## Saccharomyces cerevisiae SWI5-dependent HO expression protein 2 (SHE2)

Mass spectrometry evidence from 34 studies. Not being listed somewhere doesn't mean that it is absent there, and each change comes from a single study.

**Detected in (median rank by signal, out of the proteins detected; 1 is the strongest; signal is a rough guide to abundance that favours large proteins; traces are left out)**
- cultured cells: #1700 of 3600 (33 studies, middle half 1500 to 2200)

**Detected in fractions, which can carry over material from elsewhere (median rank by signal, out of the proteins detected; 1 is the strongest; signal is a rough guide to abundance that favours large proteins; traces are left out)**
- cultured cells, 24,000 g pellet: #930 of 3400 (1 study)
- cultured cells, 12,000 g pellet: #990 of 3600 (1 study)

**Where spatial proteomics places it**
- cytosol: yeast cells

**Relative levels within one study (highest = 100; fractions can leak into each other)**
- fractions of cultured cells: 12,000 g pellet 100, 24,000 g pellet 95, 6,000 g pellet 92, 3,000 g pellet 67, down to cytosol 36

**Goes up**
- 42 °C for 30 min then recovery at 25 °C vs 25 °C, in soluble fraction of Saccharomyces cerevisiae cultures: 2.3× (n=3)
- Hsf1 depletion with Msn2/Msn4 deletion vs control strain, at 37 °C for 30 min, in Saccharomyces cerevisiae anchor-away strain cells: 1.5× (n=3)
- atg13 deletion vs wild type, both under nitrogen starvation, in Saccharomyces cerevisiae W303-derived yeast cells: 1.6× (n=3)
- atg13 pho81 double deletion vs wild type, both under nitrogen starvation, in Saccharomyces cerevisiae W303-derived yeast cells: 1.5× (n=3)

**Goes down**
- strain YSy764 vs wild-type BY4741, both in SCG medium, in Saccharomyces cerevisiae cells: 1.9× (n=3)